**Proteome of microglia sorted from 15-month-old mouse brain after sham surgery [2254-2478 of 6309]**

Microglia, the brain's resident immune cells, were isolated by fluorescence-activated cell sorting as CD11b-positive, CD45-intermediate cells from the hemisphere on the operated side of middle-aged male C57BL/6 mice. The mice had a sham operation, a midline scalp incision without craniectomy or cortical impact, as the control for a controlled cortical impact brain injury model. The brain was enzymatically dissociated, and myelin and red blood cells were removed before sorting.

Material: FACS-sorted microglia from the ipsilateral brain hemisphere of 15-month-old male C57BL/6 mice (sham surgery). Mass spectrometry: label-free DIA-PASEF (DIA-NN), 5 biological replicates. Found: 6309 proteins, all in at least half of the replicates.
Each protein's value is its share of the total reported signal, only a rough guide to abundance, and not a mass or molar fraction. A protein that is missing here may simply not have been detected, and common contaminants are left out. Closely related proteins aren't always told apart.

symbol,protein id,name,amount (ppm),detected in
Inpp5f,Q8CDA1,Phosphatidylinositide phosphatase SAC2,68,5/5
Ppp2r5c,Q60996,Serine/threonine-protein phosphatase 2A 56 kDa regulatory subunit gamma isoform,68,5/5
Strn,O55106,Striatin,67,5/5
Ak6,Q8VCP8,Adenylate kinase isoenzyme 6,67,4/5
Plpbp,Q9Z2Y8,Pyridoxal phosphate homeostasis protein,67,5/5
Thoc2,B1AZI6,THO complex subunit 2,67,5/5
Bet1,O35623,BET1 homolog,67,5/5
Rnf114,Q9ET26,E3 ubiquitin-protein ligase RNF114,67,5/5
Nup43,P59235,Nucleoporin Nup43,67,5/5
Coro2a,Q8C0P5,Coronin-2A,67,5/5
Nxf1,Q99JX7,Nuclear RNA export factor 1,67,5/5
Tomm22,Q9CPQ3,Mitochondrial import receptor subunit TOM22 homolog,67,5/5
Gtf2a1,Q99PM3,Transcription initiation factor IIA subunit 1,67,5/5
Dcun1d4,Q8CCA0,DCN1-like protein 4,67,3/5
Ganc,Q8BVW0,Neutral alpha-glucosidase C,67,5/5
Trappc4,Q9ES56,Trafficking protein particle complex subunit 4,67,5/5
Rbm7,Q9CQT2,RNA-binding protein 7,67,5/5
Dap,Q91XC8,Death-associated protein 1,67,5/5
Ephx1,Q9D379,Epoxide hydrolase 1,67,5/5
Lgals3bp,Q07797,Galectin-3-binding protein,67,5/5
Med22,Q62276,Mediator of RNA polymerase II transcription subunit 22,67,5/5
Gyg1,Q9R062,Glycogenin-1,66,5/5
Ranbp9,P69566,Ran-binding protein 9,66,5/5
Prp4k,Q61136,Serine/threonine-protein kinase PRP4 homolog,66,5/5
Serpini1,O35684,Neuroserpin,66,5/5
Crip2,Q9DCT8,Cysteine-rich protein 2,66,5/5
Man1a1,P45700,"Mannosyl-oligosaccharide 1,2-alpha-mannosidase IA",66,5/5
Stam2,O88811,Signal transducing adapter molecule 2,66,5/5
Pals2,Q9JLB0,Protein PALS2,66,5/5
Pfkl,P12382,"ATP-dependent 6-phosphofructokinase, liver type",66,5/5
Bmp2k,Q91Z96,BMP-2-inducible protein kinase,66,5/5
Slco2b1,Q8BXB6,Solute carrier organic anion transporter family member 2B1,66,5/5
Fkbp8,O35465,Peptidyl-prolyl cis-trans isomerase FKBP8,66,5/5
Czib,Q8BHG2,CXXC motif containing zinc binding protein,66,5/5
Pex14,Q9R0A0,Peroxisomal membrane protein PEX14,66,5/5
Pdia5,Q921X9,Protein disulfide-isomerase A5,66,5/5
Tppp3,Q9CRB6,Tubulin polymerization-promoting protein family member 3,66,5/5
Tmcc3,Q8R310,Transmembrane and coiled-coil domain protein 3,65,5/5
Runx1,Q03347,Runt-related transcription factor 1,65,5/5
Bax,Q07813,Apoptosis regulator BAX,65,5/5
Znf740,Q6NZQ6,Zinc finger protein 740,65,5/5
Camk1d,Q8BW96,Calcium/calmodulin-dependent protein kinase type 1D,65,5/5
C9orf72,Q6DFW0,Guanine nucleotide exchange factor C9orf72 homolog,65,5/5
Fdx2,Q9CPW2,"Ferredoxin-2, mitochondrial",65,5/5
Mpst,Q99J99,3-mercaptopyruvate sulfurtransferase,65,5/5
Fmnl3,Q6ZPF4,Formin-like protein 3,65,5/5
Rsrp1,Q3UC65,Arginine/serine-rich protein 1,65,5/5
Akt1,P31750,RAC-alpha serine/threonine-protein kinase,65,5/5
Synj2bp,Q9D6K5,Synaptojanin-2-binding protein,65,5/5
Kars1,Q99MN1,Lysine--tRNA ligase,65,5/5
Syn1,O88935,Synapsin-1,65,5/5
Taf4,E9QAP7,TATA-box binding protein associated factor 4,64,5/5
Nrf1,Q9WU00,Nuclear respiratory factor 1,64,5/5
Atp6ap2,Q9CYN9,Renin receptor,64,5/5
Imp4,Q8VHZ7,U3 small nucleolar ribonucleoprotein protein IMP4,64,5/5
Cd74,P04441,H-2 class II histocompatibility antigen gamma chain,64,5/5
Srp14,P16254,Signal recognition particle 14 kDa protein,64,5/5
Tars1,Q9D0R2,"Threonine--tRNA ligase 1, cytoplasmic",64,5/5
Cep250,Q60952,Centrosome-associated protein CEP250,64,5/5
Smchd1,Q6P5D8,Structural maintenance of chromosomes flexible hinge domain-containing protein 1,64,5/5
Zyx,Q62523,Zyxin,64,5/5
Taf12,Q8VE65,Transcription initiation factor TFIID subunit 12,64,5/5
Pced1b,Q8BGX1,PC-esterase domain-containing protein 1B,64,4/5
Q8WUR0,Q8WUR0,Protein C19orf12 homolog,64,5/5
Smarcc1,P97496,SWI/SNF complex subunit SMARCC1,64,5/5
Ylpm1,Q9R0I7,YLP motif-containing protein 1,64,5/5
Tk2,Q9R088,"Thymidine kinase 2, mitochondrial",64,5/5
Arl2,Q9D0J4,ADP-ribosylation factor-like protein 2,64,5/5
Msi2,Q920Q6,RNA-binding protein Musashi homolog 2,64,5/5
Hspa12b,Q9CZJ2,Heat shock 70 kDa protein 12B,64,5/5
Cwf19l1,Q8CI33,CWF19-like protein 1,64,5/5
Taf9,Q8VI33,Transcription initiation factor TFIID subunit 9,64,5/5
Plekhf2,Q91WB4,Pleckstrin homology domain-containing family F member 2,64,5/5
Ensa,P60840,Alpha-endosulfine,64,5/5
Brd3,Q8K2F0,Bromodomain-containing protein 3,63,5/5
Icam1,P13597,Intercellular adhesion molecule 1,63,5/5
Gcsh,Q91WK5,"Glycine cleavage system H protein, mitochondrial",63,5/5
Tbc1d5,Q80XQ2,TBC1 domain family member 5,63,5/5
Map1a,Q9QYR6,Microtubule-associated protein 1A,63,5/5
Tfip11,Q9ERA6,Tuftelin-interacting protein 11,63,5/5
Abce1,P61222,ATP-binding cassette sub-family E member 1,63,5/5
Smad3,Q8BUN5,Mothers against decapentaplegic homolog 3,63,5/5
Supt6h,Q62383,Transcription elongation factor SPT6,63,5/5
Fkbp9,Q9Z247,Peptidyl-prolyl cis-trans isomerase FKBP9,63,5/5
Ndufa3,Q9CQ91,NADH dehydrogenase [ubiquinone] 1 alpha subcomplex subunit 3,63,5/5
Coq9,Q8K1Z0,"Ubiquinone biosynthesis protein COQ9, mitochondrial",63,5/5
Ggct,Q9D7X8,Gamma-glutamylcyclotransferase,63,5/5
Cd151,O35566,CD151 antigen,63,5/5
Rbpms,Q9WVB0,RNA-binding protein with multiple splicing,63,5/5
Fli1,P26323,Friend leukemia integration 1 transcription factor,63,5/5
Oard1,Q8R5F3,ADP-ribose glycohydrolase OARD1,63,5/5
Hspb1,P14602,Heat shock protein beta-1,63,5/5
Magt1,Q9CQY5,Dolichyl-diphosphooligosaccharide--protein glycosyltransferase subunit MAGT1,63,5/5
Sec23ip,Q6NZC7,SEC23-interacting protein,63,5/5
Lamb2,Q61292,Laminin subunit beta-2,63,5/5
Nadk2,Q8C5H8,"NAD kinase 2, mitochondrial",63,5/5
Ahctf1,Q8CJF7,Protein ELYS,63,5/5
Mcur1,Q9CXD6,Mitochondrial calcium uniporter regulator 1,63,5/5
Pmpcb,Q9CXT8,Mitochondrial-processing peptidase subunit beta,63,5/5
Zmat2,Q9CPW7,Zinc finger matrin-type protein 2,63,5/5
Slain2,Q8CI08,SLAIN motif-containing protein 2,62,5/5
Gpm6a,P35802,Neuronal membrane glycoprotein M6-a,62,5/5
Kpna4,O35343,Importin subunit alpha-3,62,5/5
Tmem65,Q4VAE3,Transmembrane protein 65,62,5/5
Gclm,O09172,Glutamate--cysteine ligase regulatory subunit,62,5/5
Mri1,Q9CQT1,Methylthioribose-1-phosphate isomerase,62,5/5
Prps2,Q9CS42,Ribose-phosphate pyrophosphokinase 2,62,5/5
Med30,Q9CQI9,Mediator of RNA polymerase II transcription subunit 30,62,5/5
Vps18,Q8R307,Vacuolar protein sorting-associated protein 18 homolog,62,5/5
Nae1,Q8VBW6,NEDD8-activating enzyme E1 regulatory subunit,62,5/5
Mthfsl,L7N466,5-formyltetrahydrofolate cyclo-ligase,62,5/5
Atp6v1e1,P50518,V-type proton ATPase subunit E 1,62,5/5
Nfkb1,P25799,Nuclear factor NF-kappa-B p105 subunit,62,5/5
Mertk,Q60805,Tyrosine-protein kinase Mer,62,5/5
Tubg1,P83887,Tubulin gamma-1 chain,62,5/5
Ddrgk1,Q80WW9,DDRGK domain-containing protein 1,62,5/5
Ncor2,Q9WU42,Nuclear receptor corepressor 2,62,5/5
Lrch1,P62046,Leucine-rich repeat and calponin homology domain-containing protein 1,62,5/5
Plcd1,Q8R3B1,"1-phosphatidylinositol 4,5-bisphosphate phosphodiesterase delta-1",62,5/5
Rbm22,Q8BHS3,Pre-mRNA-splicing factor RBM22,62,5/5
Gabarapl2,P60521,Gamma-aminobutyric acid receptor-associated protein-like 2,62,5/5
Abcb1a,P21447,ATP-dependent translocase ABCB1,62,5/5
Add3,Q9QYB5,Gamma-adducin,62,5/5
Nfatc2,Q60591,"Nuclear factor of activated T-cells, cytoplasmic 2",62,5/5
Pdlim5,Q8CI51,PDZ and LIM domain protein 5,61,5/5
Ogfr,Q99PG2,Opioid growth factor receptor,61,5/5
Crlf3,Q9Z2L7,Cytokine receptor-like factor 3,61,5/5
Qars1,Q8BML9,Glutamine--tRNA ligase,61,5/5
Timm8b,P62077,Mitochondrial import inner membrane translocase subunit Tim8 B,61,5/5
Pmpca,Q9DC61,Mitochondrial-processing peptidase subunit alpha,61,5/5
Nln,Q91YP2,"Neurolysin, mitochondrial",61,5/5
Adrm1,Q9JKV1,Proteasomal ubiquitin receptor ADRM1,61,5/5
Tmem106b,Q80X71,Transmembrane protein 106B,61,5/5
Nup133,Q8R0G9,Nuclear pore complex protein Nup133,61,5/5
Zbtb8os,Q505B7,Protein archease,61,5/5
Srp19,G5E8T3,Signal recognition particle 19 kDa protein,61,5/5
Cpped1,Q8BFS6,Serine/threonine-protein phosphatase CPPED1,61,5/5
Eif3h,Q91WK2,Eukaryotic translation initiation factor 3 subunit H,61,5/5
Eef1e1,Q9D1M4,Eukaryotic translation elongation factor 1 epsilon-1,61,5/5
Slc25a13,Q9QXX4,"Electrogenic aspartate/glutamate antiporter SLC25A13, mitochondrial",61,5/5
Snx17,Q8BVL3,Sorting nexin-17,61,5/5
Mrps23,Q8VE22,Small ribosomal subunit protein mS23,61,5/5
Atf7ip,Q7TT18,Activating transcription factor 7-interacting protein 1,61,5/5
Usp39,Q3TIX9,Ubiquitin carboxyl-terminal hydrolase 39,61,5/5
Hm13,Q9D8V0,Signal peptide peptidase,61,5/5
Srp72,F8VQC1,Signal recognition particle subunit SRP72,61,5/5
Chmp6,P0C0A3,Charged multivesicular body protein 6,61,5/5
Iars2,Q8BIJ6,"Isoleucine--tRNA ligase, mitochondrial",61,5/5
Tm9sf4,Q8BH24,Transmembrane 9 superfamily member 4,61,5/5
Man1a2,P39098,"Mannosyl-oligosaccharide 1,2-alpha-mannosidase IB",61,5/5
Cntrl,A2AL36,Centriolin,61,5/5
Ufl1,Q8CCJ3,E3 UFM1-protein ligase 1,61,5/5
Derpc,P0CG14,Decreased expression in renal and prostate cancer protein,60,5/5
Rpl24,Q8BP67,Large ribosomal subunit protein eL24,60,5/5
Cops7b,Q8BV13,COP9 signalosome complex subunit 7b,60,5/5
Timm9,Q9WV98,Mitochondrial import inner membrane translocase subunit Tim9,60,5/5
Dip2b,Q3UH60,Disco-interacting protein 2 homolog B,60,5/5
Ppp6r1,Q7TSI3,Serine/threonine-protein phosphatase 6 regulatory subunit 1,60,5/5
Nhlrc2,Q8BZW8,NHL repeat-containing protein 2,60,5/5
Rpl36a,P83882,Large ribosomal subunit protein eL42,60,5/5
Ankfy1,Q810B6,Rabankyrin-5,60,5/5
Agps,Q8C0I1,"Alkyldihydroxyacetonephosphate synthase, peroxisomal",60,5/5
Cux1,P53564,Homeobox protein cut-like 1,60,5/5
Mettl3,Q8C3P7,N(6)-adenosine-methyltransferase catalytic subunit METTL3,60,5/5
Bnip3l,Q9Z2F7,BCL2/adenovirus E1B 19 kDa protein-interacting protein 3-like,60,5/5
Zc3hav1,Q3UPF5,Zinc finger CCCH-type antiviral protein 1,60,5/5
Ash2l,Q91X20,Set1/Ash2 histone methyltransferase complex subunit ASH2,60,5/5
Tbc1d17,Q8BYH7,TBC1 domain family member 17,60,5/5
Zmynd8,Q3U1M7,"Zinc finger, MYND-type containing 8",60,5/5
Rasal1,Q9Z268,RasGAP-activating-like protein 1,60,5/5
Tbl1x,Q9QXE7,F-box-like/WD repeat-containing protein TBL1X,60,5/5
Zcchc8,Q9CYA6,Zinc finger CCHC domain-containing protein 8,60,5/5
Lrrfip1,Q3UZ39,Leucine-rich repeat flightless-interacting protein 1,60,5/5
Spata13,Q5DU57,Spermatogenesis-associated protein 13,60,5/5
Nid1,P10493,Nidogen-1,60,5/5
Ddx3y,Q62095,ATP-dependent RNA helicase DDX3Y,60,5/5
Hspbp1,Q99P31,Hsp70-binding protein 1,59,5/5
Hspa2,P17156,Heat shock-related 70 kDa protein 2,59,5/5
Tmem192,Q9CXT7,Transmembrane protein 192,59,5/5
Sipa1,P46062,Signal-induced proliferation-associated protein 1,59,5/5
Nrde2,Q80XC6,Nuclear exosome regulator NRDE2,59,5/5
Dock4,P59764,Dedicator of cytokinesis protein 4,59,5/5
Cope,O89079,Coatomer subunit epsilon,59,5/5
Msra,Q9D6Y7,Mitochondrial peptide methionine sulfoxide reductase,59,5/5
Arpc1a,Q9R0Q6,Actin-related protein 2/3 complex subunit 1A,59,5/5
Mapre2,Q8R001,Microtubule-associated protein RP/EB family member 2,59,5/5
Nfatc1,O88942,"Nuclear factor of activated T-cells, cytoplasmic 1",59,5/5
Osbpl9,A2A8Z1,Oxysterol-binding protein-related protein 9,59,5/5
Fxn,O35943,"Frataxin, mitochondrial",59,5/5
Cdk11b,P24788,Cyclin-dependent kinase 11B,59,5/5
Eml2,Q7TNG5,Echinoderm microtubule-associated protein-like 2,59,5/5
Gnpda2,Q9CRC9,Glucosamine-6-phosphate deaminase 2,59,5/5
Ppm1f,Q8CGA0,Protein phosphatase 1F,59,5/5
Etv6,P97360,Transcription factor ETV6,59,5/5
Phax,Q9JJT9,Phosphorylated adapter RNA export protein,59,5/5
Epsti1,Q8VDI1,Epithelial-stromal interaction protein 1,59,5/5
Trex1,Q91XB0,Three-prime repair exonuclease 1,59,5/5
Rprd2,Q6NXI6,Regulation of nuclear pre-mRNA domain-containing protein 2,59,5/5
Atp6v1d,P57746,V-type proton ATPase subunit D,59,5/5
Ndufaf2,Q59J78,NADH dehydrogenase [ubiquinone] 1 alpha subcomplex assembly factor 2,59,5/5
Isoc2a,P85094,Isochorismatase domain-containing protein 2A,59,5/5
Rbm26,Q6NZN0,RNA-binding protein 26,59,5/5
Tnfaip8,Q921Z5,Tumor necrosis factor alpha-induced protein 8,59,5/5
Ube2e3/Ube2e2,P52483,Ubiquitin-conjugating enzyme E2 E3,58,5/5
Osbpl11,Q8CI95,Oxysterol-binding protein-related protein 11,58,5/5
Tpm1,E9Q453,"Tropomyosin 1, alpha",58,5/5
Bola2,Q8BGS2,BolA-like protein 2,58,5/5
Eif2s3y,Q9Z0N2,"Eukaryotic translation initiation factor 2 subunit 3, Y-linked",58,5/5
Q9CRC3,Q9CRC3,UPF0235 protein C15orf40 homolog,58,5/5
Atp13a1,Q9EPE9,Endoplasmic reticulum transmembrane helix translocase,58,5/5
Mthfd1,Q922D8,"C-1-tetrahydrofolate synthase, cytoplasmic",58,5/5
Abcc3,B2RX12,ATP-binding cassette sub-family C member 3,58,5/5
Exosc9,Q9JHI7,Exosome complex component RRP45,58,5/5
Men1,O88559,Menin,58,5/5
Dcun1d1,Q9QZ73,DCN1-like protein 1,58,5/5
Xrcc5,P27641,X-ray repair cross-complementing protein 5,58,5/5
Klf3,Q60980,Krueppel-like factor 3,58,5/5
Rab33b,O35963,Ras-related protein Rab-33B,58,5/5
Afg3l2,Q8JZQ2,Mitochondrial inner membrane m-AAA protease component AFG3L2,58,5/5
Sumf2,Q8BPG6,Inactive C-alpha-formylglycine-generating enzyme 2,58,5/5
Ntm,Q99PJ0,Neurotrimin,58,5/5
Thtpa,Q8JZL3,Thiamine-triphosphatase,58,5/5
Rars1,Q9D0I9,"Arginine--tRNA ligase, cytoplasmic",58,5/5
Gapvd1,Q6PAR5,GTPase-activating protein and VPS9 domain-containing protein 1,58,5/5
Cln5,Q3UMW8,Bis(monoacylglycero)phosphate synthase CLN5,58,5/5